**Proteins near wild-type Merlin versus a cytoplasmic APEX2 control in human M10G meningioma cells**

Merlin, the product of the NF2 tumour suppressor gene, is a membrane–cytoskeleton linker protein that is often inactivated in meningiomas. The study, however, reports that Merlin dephosphorylated on serine 13 promotes Wnt signalling and meningioma growth, contrary to its usual role as a tumour suppressor. Here, human M10G meningioma cells carried doxycycline-inducible wild-type Merlin fused to the engineered peroxidase APEX2. Incubating cells with biotin-phenol and then adding hydrogen peroxide for 30 seconds tags proteins within about 20 nanometres of the fusion with biotin, and these proteins were then pulled down on streptavidin. The comparison is with cells expressing APEX2 targeted to the cytoplasm, which labels the general cytoplasmic background.

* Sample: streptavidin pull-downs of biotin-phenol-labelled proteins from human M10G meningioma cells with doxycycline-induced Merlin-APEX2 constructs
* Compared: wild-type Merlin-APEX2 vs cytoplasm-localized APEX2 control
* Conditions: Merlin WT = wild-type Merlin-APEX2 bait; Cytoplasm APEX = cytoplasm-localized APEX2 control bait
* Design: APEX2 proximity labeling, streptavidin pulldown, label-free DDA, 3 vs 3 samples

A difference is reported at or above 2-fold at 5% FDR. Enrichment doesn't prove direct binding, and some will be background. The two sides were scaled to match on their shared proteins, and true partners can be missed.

Of 1087 proteins tested, 1 was enriched.

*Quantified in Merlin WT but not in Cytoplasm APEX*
gene name,replicates detected
NF2,3/3

Merlin (NF2) itself, the bait, stood out against the cytoplasmic control; it was not detected in the control pull-downs.